Title: Homo sapiens INSM1 Insulinoma-associated protein 1 [Q01101]

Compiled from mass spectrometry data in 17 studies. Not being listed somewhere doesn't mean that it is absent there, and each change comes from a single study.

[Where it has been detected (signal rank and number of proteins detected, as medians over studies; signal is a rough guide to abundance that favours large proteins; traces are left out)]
• Merkel cell carcinoma xenograft tumor (Homo sapiens with Mus musculus)  #1300 of 11000 (1 study)
• PeTa cells  #1200 of 3700 (1 study)
• MKL-1 cells (Homo sapiens with Merkel cell polyomavirus)  #1400 of 3900 (1 study)
• WaGa cells (Homo sapiens with Merkel cell polyomavirus)  #1500 of 4200 (1 study)
• medulloblastoma  #2400 of 7200 (1 study)
• MD55A3 cells  #2700 of 7700 (1 study)
• COR-L24 cells  #3600 of 8500 (1 study)
• TT cells  #3600 of 8100 (1 study)
• stem cell-derived islets  #2900 of 4700 (1 study)
• cerebral organoids  #3500 of 6100 (1 study)
• pancreatic neuroendocrine neoplasm  #4100 of 7000 (1 study)
• pancreatic islets  #4400 of 6900 (1 study)
• NCI-H660 cells  #6400 of 9500 (1 study)

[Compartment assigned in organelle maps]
• nucleus  NCI-H727 cells

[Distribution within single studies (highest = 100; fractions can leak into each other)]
• COR-L24 cells 100, TT cells 96

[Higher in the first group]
• human HEK cells with inducible His-tagged SPG7; doxycycline-induced SPG7 E409Q vs uninduced (DMSO): 5.1-fold (n=5)
• H9 human embryonic stem cells differentiating into induced neurons by NGN2 induction; day 8 vs day 0 of neuronal differentiation: 1.6-fold (n=2)
• H9 human embryonic stem cells differentiating into induced neurons by NGN2 induction; day 10 vs day 0 of neuronal differentiation: 1.6-fold (n=2)
• H9 human embryonic stem cells differentiating into induced neurons by NGN2 induction; day 12 vs day 0 of neuronal differentiation: 1.9-fold (n=2)
• human iPSC-derived cells carrying doxycycline-inducible NGN2, cultured feeder-free; day 14 of neuronal induction vs undifferentiated iPSCs: quantified only in Day 14 neurons (n=3)
• early-stage non-small cell lung cancer tumours; large cell neuroendocrine carcinoma vs adenocarcinoma: 7-fold (n=10)
• hSYN1::dTomato-positive cells FACS-sorted from telencephalic organoids grown from human H9 dual reporter stem cells; day 120 vs day 40 in hSYN1::dTomato+ neurons: 1.5-fold (n=3)

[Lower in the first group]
• H9 human embryonic stem cells differentiating into induced neurons by NGN2 induction; day 2 vs day 0 of neuronal differentiation: 1.5-fold (n=2)
• day-12 induced neurons derived from human H9 embryonic stem cells; ATG12 knockout vs wild type: 1.5-fold (n=3)
• human NCI-H660 cells; compound T (48 h) vs DMSO: 2.6-fold (n=3)